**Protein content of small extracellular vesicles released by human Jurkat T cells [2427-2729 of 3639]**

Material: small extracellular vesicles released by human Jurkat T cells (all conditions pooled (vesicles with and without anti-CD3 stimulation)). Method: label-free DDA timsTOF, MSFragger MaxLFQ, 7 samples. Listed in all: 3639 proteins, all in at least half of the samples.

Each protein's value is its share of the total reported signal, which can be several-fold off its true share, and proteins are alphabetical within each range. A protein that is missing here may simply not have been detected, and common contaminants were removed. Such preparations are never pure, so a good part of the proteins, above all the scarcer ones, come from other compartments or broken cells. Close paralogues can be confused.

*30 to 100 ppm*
gene	description
AAMP	Angio-associated migratory cell protein
ADNP	Activity-dependent neuroprotector homeobox protein
AMDHD2	N-acetylglucosamine-6-phosphate deacetylase
ANKHD1	Ankyrin repeat and KH domain-containing protein 1
ANKRD13A	Ankyrin repeat domain-containing protein 13A
AP1B1	AP-1 complex subunit beta-1
AP3M1	AP-3 complex subunit mu-1
ARHGAP27	Rho GTPase-activating protein 27
ARIH2	E3 ubiquitin-protein ligase ARIH2
ARL4C	ADP-ribosylation factor-like protein 4C
ASCC1	Activating signal cointegrator 1 complex subunit 1
ATG7	Ubiquitin-like modifier-activating enzyme ATG7
ATP6V1C1	V-type proton ATPase subunit C 1
AURKB	Aurora kinase B
BAG5	BAG family molecular chaperone regulator 5
BIN2	Bridging integrator 2
BLOC1S1	Biogenesis of lysosome-related organelles complex 1 subunit 1
BTN2A1	Butyrophilin subfamily 2 member A1
BUD23	18S rRNA (guanine-N(7))-methyltransferase
CCAR1	Cell division cycle and apoptosis regulator protein 1
CCDC22	Coiled-coil domain-containing protein 22
CCNC	Cyclin-C
CCNT1	Cyclin-T1
CDCA8	Borealin
CENPH	Centromere protein H
CENPI	Centromere protein I
CIAPIN1	Anamorsin
CLCN3	H(+)/Cl(-) exchange transporter 3
CNNM3	Metal transporter CNNM3
COG1	Conserved oligomeric Golgi complex subunit 1
COL6A1	Collagen alpha-1(VI) chain
COMMD2	COMM domain-containing protein 2
COMP	Cartilage oligomeric matrix protein
CTDSP1	Carboxy-terminal domain RNA polymerase II polypeptide A small phosphatase 1
DCAF8	DDB1- and CUL4-associated factor 8
DCUN1D5	DCN1-like protein 5
DDX27	Probable ATP-dependent RNA helicase DDX27
DENND10	DENN domain-containing protein 10
DEPDC1B	DEP domain-containing protein 1B
DHRS11	Dehydrogenase/reductase SDR family member 11
DHX30	ATP-dependent RNA helicase DHX30
EFHD2	EF-hand domain-containing protein D2
EFR3A	Protein EFR3 homolog A
EIF1AX	Eukaryotic translation initiation factor 1A, X-chromosomal
ERCC6L	DNA excision repair protein ERCC-6-like
ERI3	ERI1 exoribonuclease 3
ETFB	Electron transfer flavoprotein subunit beta
EXOC6	Exocyst complex component 6
EXOSC1	Exosome complex component CSL4
F13A1	Coagulation factor XIII A chain
FBXL12	F-box/LRR-repeat protein 12
FBXW11	F-box/WD repeat-containing protein 11
FH	Fumarate hydratase, mitochondrial
GALE	UDP-glucose 4-epimerase
GFM1	Elongation factor G, mitochondrial
GGCT	Gamma-glutamylcyclotransferase
GGT1	Glutathione hydrolase 1 proenzyme
GID8	Glucose-induced degradation protein 8 homolog
GINS3	DNA replication complex GINS protein PSF3
GRAP	GRB2-related adapter protein
GSTM2	Glutathione S-transferase Mu 2
GTF2I	General transcription factor II-I
GTPBP4	GTP-binding protein 4
HDHD5	Haloacid dehalogenase-like hydrolase domain-containing 5
HERC1	Probable E3 ubiquitin-protein ligase HERC1
HERC4	Probable E3 ubiquitin-protein ligase HERC4
HGS	Hepatocyte growth factor-regulated tyrosine kinase substrate
HINT3	Adenosine 5'-monophosphoramidase HINT3
HNRNPH3	Heterogeneous nuclear ribonucleoprotein H3
HPF1	Histone PARylation factor 1
HS2ST1	Heparan sulfate 2-O-sulfotransferase 1
HSD17B10	3-hydroxyacyl-CoA dehydrogenase type-2
IFI35	Interferon-induced 35 kDa protein
IFIT5	Interferon-induced protein with tetratricopeptide repeats 5
IMP4	U3 small nucleolar ribonucleoprotein protein IMP4
INTS13	Integrator complex subunit 13
INTS6	Integrator complex subunit 6
ITGB3	Integrin beta-3
JAK3	Tyrosine-protein kinase JAK3
JTB	Protein JTB
KATNB1	Katanin p80 WD40 repeat-containing subunit B1
KCTD10	BTB/POZ domain-containing adapter for CUL3-mediated RhoA degradation protein 3
KDM3A	Lysine-specific demethylase 3A
LENG8	Leukocyte receptor cluster member 8
LLGL1	Lethal(2) giant larvae protein homolog 1
LTV1	Protein LTV1 homolog
LY9	T-lymphocyte surface antigen Ly-9
MAN2A1	Alpha-mannosidase 2
MAPDA	N6-Methyl-AMP deaminase
MAPK9	Mitogen-activated protein kinase 9
MED6	Mediator of RNA polymerase II transcription subunit 6
MOB2	MOB kinase activator 2
MYH14	Myosin-14
MYO1D	Unconventional myosin-Id
NCKAP1	Nck-associated protein 1
NDRG1	Protein NDRG1
NEMF	Ribosome quality control complex subunit NEMF
NOTCH1	Neurogenic locus notch homolog protein 1
NSDHL	Sterol-4-alpha-carboxylate 3-dehydrogenase, decarboxylating
NT5DC1	5'-nucleotidase domain-containing protein 1
NUDT16L1	Tudor-interacting repair regulator protein
NUP160	Nuclear pore complex protein Nup160
NUP50	Nuclear pore complex protein Nup50
NXF1	Nuclear RNA export factor 1
OARD1	ADP-ribose glycohydrolase OARD1
PBRM1	Protein polybromo-1
PELO	Protein pelota homolog
PHACTR4	Phosphatase and actin regulator 4
PHF6	PHD finger protein 6
PIN4	Peptidyl-prolyl cis-trans isomerase NIMA-interacting 4
PIP4P1	Type 1 phosphatidylinositol 4,5-bisphosphate 4-phosphatase
POGZ	Pogo transposable element with ZNF domain
PPFIA3	Liprin-alpha-3
PPFIA4	Liprin-alpha-4
PPIE	Peptidyl-prolyl cis-trans isomerase E
PPIL2	RING-type E3 ubiquitin-protein ligase PPIL2
PPM1H	Protein phosphatase 1H
PPP1R16B	Protein phosphatase 1 regulatory inhibitor subunit 16B
PPP4R2	Serine/threonine-protein phosphatase 4 regulatory subunit 2
PRKD2	Serine/threonine-protein kinase D2
PSMD10	26S proteasome non-ATPase regulatory subunit 10
QRICH1	Transcriptional regulator QRICH1
RAB9A	Ras-related protein Rab-9A
RABGAP1	Rab GTPase-activating protein 1
RBM14	RNA-binding protein 14
RFC3	Replication factor C subunit 3
RNF123	E3 ubiquitin-protein ligase RNF123
RNF126	E3 ubiquitin-protein ligase RNF126
RPIA	Ribose-5-phosphate isomerase
RPP40	Ribonuclease P protein subunit p40
RPRD2	Regulation of nuclear pre-mRNA domain-containing protein 2
RTCA	RNA 3'-terminal phosphate cyclase
SBDS	Ribosome maturation protein SBDS
SCLY	Selenocysteine lyase
SDAD1	Protein SDA1 homolog
SLC23A2	Solute carrier family 23 member 2
SMARCAD1	SWI/SNF-related matrix-associated actin-dependent regulator of chromatin subfamily A containing DEAD/H box 1
SMARCC2	SWI/SNF complex subunit SMARCC2
SRRM2	Serine/arginine repetitive matrix protein 2
STAG2	Cohesin subunit SA-2
STAU1	Double-stranded RNA-binding protein Staufen homolog 1
STK39	STE20/SPS1-related proline-alanine-rich protein kinase
STUB1	E3 ubiquitin-protein ligase CHIP
STX3	Syntaxin-3
SULT1E1	Sulfotransferase 1E1
TMA16	Translation machinery-associated protein 16
TMEM165	Putative divalent cation/proton antiporter TMEM165
TMEM230	Transmembrane protein 230
TNFRSF8	Tumor necrosis factor receptor superfamily member 8
TOM1L1	TOM1-like protein 1
TRAPPC3	Trafficking protein particle complex subunit 3
TRIM21	E3 ubiquitin-protein ligase TRIM21
TRIP12	E3 ubiquitin-protein ligase TRIP12
TRMT1	tRNA (guanine(26)-N(2))-dimethyltransferase
TRMT11	tRNA (guanine(10)-N(2))-methyltransferase TRMT11
TRMT112	Multifunctional methyltransferase subunit TRM112-like protein
TTC1	Tetratricopeptide repeat protein 1
TUBGCP6	Gamma-tubulin complex component 6
TVP23C	Golgi apparatus membrane protein TVP23 homolog C
UBA52	Ubiquitin-ribosomal protein eL40 fusion protein
UBE2K	Ubiquitin-conjugating enzyme E2 K
USP8	Ubiquitin carboxyl-terminal hydrolase 8
VPS50	Syndetin
VRK3	Serine/threonine-protein kinase VRK3
WDFY1	WD repeat and FYVE domain-containing protein 1
WDHD1	WD repeat and HMG-box DNA-binding protein 1
WDR18	WD repeat-containing protein 18
WDR48	WD repeat-containing protein 48
XPO6	Exportin-6
XRN1	5'-3' exoribonuclease 1
YIPF4	Protein YIPF4
ZMYM2	Zinc finger MYM-type protein 2
ZNF384	Zinc finger protein 384

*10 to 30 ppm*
symbol	description
ACAT1	Acetyl-CoA acetyltransferase, mitochondrial
ADCY7	Adenylate cyclase type 7
AFG2B	ATPase family gene 2 protein homolog B
ANKRD44	Serine/threonine-protein phosphatase 6 regulatory ankyrin repeat subunit B
ANTXR2	Anthrax toxin receptor 2
APH1A	Gamma-secretase subunit APH-1A
ARL6IP5	PRA1 family protein 3
ATL3	Atlastin-3
ATP11A	Phospholipid-transporting ATPase IH
ATP6V0A2	V-type proton ATPase 116 kDa subunit a 2
ATP6V0D1	V-type proton ATPase subunit d 1
B4GALT1	Beta-1,4-galactosyltransferase 1
BTAF1	TATA-binding protein-associated factor 172
CAPRIN1	Caprin-1
CCDC6	Coiled-coil domain-containing protein 6
CD2BP2	CD2 antigen cytoplasmic tail-binding protein 2
CHTOP	Chromatin target of PRMT1 protein
CMPK2	UMP-CMP kinase 2, mitochondrial
CNOT11	CCR4-NOT transcription complex subunit 11
COG8	Conserved oligomeric Golgi complex subunit 8
COMMD1	COMM domain-containing protein 1
COMT	Catechol O-methyltransferase
CPSF4	Cleavage and polyadenylation specificity factor subunit 4
CZIB	CXXC motif containing zinc binding protein
DIP2A	Disco-interacting protein 2 homolog A
DLG3	Disks large homolog 3
DNAJC2	DnaJ homolog subfamily C member 2
DPH5	Diphthine methyl ester synthase
DSN1	Kinetochore-associated protein DSN1 homolog
DYNLT1	Dynein light chain Tctex-type 1
EEFSEC	Selenocysteine-specific elongation factor
EIF2D	Eukaryotic translation initiation factor 2D
EML2	Echinoderm microtubule-associated protein-like 2
ERH	Enhancer of rudimentary homolog
FBLN1	Fibulin-1
FBXL20	F-box/LRR-repeat protein 20
FOCAD	Focadhesin
FUBP1	Far upstream element-binding protein 1
GBA1	Lysosomal acid glucosylceramidase
GBE1	1,4-alpha-glucan-branching enzyme
GID4	Glucose-induced degradation protein 4 homolog
GOLGB1	Golgin subfamily B member 1
GOT1	Aspartate aminotransferase, cytoplasmic
GPHN	Gephyrin
GPN3	GPN-loop GTPase 3
GSDMA	Gasdermin-A
GZMA	Granzyme A
HABP2	Factor VII-activating protease
HDGFL2	Hepatoma-derived growth factor-related protein 2
HECTD1	E3 ubiquitin-protein ligase HECTD1
HELZ	Probable helicase with zinc finger domain
HSPA4L	Heat shock 70 kDa protein 4L
ICAM1	Intercellular adhesion molecule 1
IFT27	Intraflagellar transport protein 27 homolog
IKBKB	Inhibitor of nuclear factor kappa-B kinase subunit beta
IKBKG	NF-kappa-B essential modulator
IKZF4	Zinc finger protein Eos
IMP3	U3 small nucleolar ribonucleoprotein protein IMP3
INTS11	Integrator complex subunit 11
INTS2	Integrator complex subunit 2
KCMF1	E3 ubiquitin-protein ligase KCMF1
KDM4A	Lysine-specific demethylase 4A
KPNA4	Importin subunit alpha-3
MAP4K1	Mitogen-activated protein kinase kinase kinase kinase 1
MDC1	Mediator of DNA damage checkpoint protein 1
MECP2	Methyl-CpG-binding protein 2
MLKL	Mixed lineage kinase domain-like protein
MPI	Mannose-6-phosphate isomerase
MRE11	Double-strand break repair protein MRE11
MVK	Mevalonate kinase
NBEAL1	Neurobeachin-like protein 1
NCOA5	Nuclear receptor coactivator 5
NFIB	Nuclear factor 1 B-type
NOC2L	Nucleolar complex protein 2 homolog
NUP88	Nuclear pore complex protein Nup88
PANK3	Pantothenate kinase 3
PANX1	Pannexin-1
PCLAF	PCNA-associated factor
PHIP	PH-interacting protein
PIK3CB	Phosphatidylinositol 4,5-bisphosphate 3-kinase catalytic subunit beta isoform
POLA2	DNA polymerase alpha subunit B
POLD1	DNA polymerase delta catalytic subunit
POLR1D	DNA-directed RNA polymerases I and III subunit RPAC2
PPM1A	Protein phosphatase 1A
PRKAR1B	cAMP-dependent protein kinase type I-beta regulatory subunit
PYGL	Glycogen phosphorylase, liver form
RGN	Regucalcin
RNF130	E3 ubiquitin-protein ligase RNF130
RPL7L1	Ribosomal protein uL30-like
RPP14	Ribonuclease P protein subunit p14
RPP21	Ribonuclease P protein subunit p21
RPP25L	Ribonuclease P protein subunit p25-like protein
SAC3D1	SAC3 domain-containing protein 1
SCCPDH	Saccharopine dehydrogenase-like oxidoreductase
SCFD1	Sec1 family domain-containing protein 1
SDF4	45 kDa calcium-binding protein
SEMA4D	Semaphorin-4D
SH3BGRL3	SH3 domain-binding glutamic acid-rich-like protein 3
SKIC3	Superkiller complex protein 3
SNW1	SNW domain-containing protein 1
SOD1	Superoxide dismutase [Cu-Zn]
SP9	Transcription factor Sp9
SRCAP	Helicase SRCAP
STX16	Syntaxin-16
SUZ12	Polycomb protein SUZ12
TARBP1	tRNA (guanosine(18)-2'-O)-methyltransferase TARBP1
TATDN1	Deoxyribonuclease TATDN1
TATDN3	Deoxyribonuclease TATDN3
TBC1D24	TBC1 domain family member 24
TBC1D9B	TBC1 domain family member 9B
TBPL1	TATA box-binding protein-like 1
TCOF1	Treacle protein
TFIP11	Tuftelin-interacting protein 11
TMEM106B	Transmembrane protein 106B
TMEM87A	Transmembrane protein 87A
TRAPPC13	Trafficking protein particle complex subunit 13
TTC7B	Tetratricopeptide repeat protein 7B
UBE3C	Ubiquitin-protein ligase E3C
UGDH	UDP-glucose 6-dehydrogenase
USP4	Ubiquitin carboxyl-terminal hydrolase 4
USP6NL	USP6 N-terminal-like protein
UTP3	Something about silencing protein 10
VPS11	Vacuolar protein sorting-associated protein 11 homolog
VPS35L	VPS35 endosomal protein-sorting factor-like
VPS53	Vacuolar protein sorting-associated protein 53 homolog
WDR44	WD repeat-containing protein 44
WWP2	NEDD4-like E3 ubiquitin-protein ligase WWP2
XPC	DNA repair protein complementing XP-C cells
ZC3H7B	Zinc finger CCCH domain-containing protein 7B
ZNF207	BUB3-interacting and GLEBS motif-containing protein ZNF207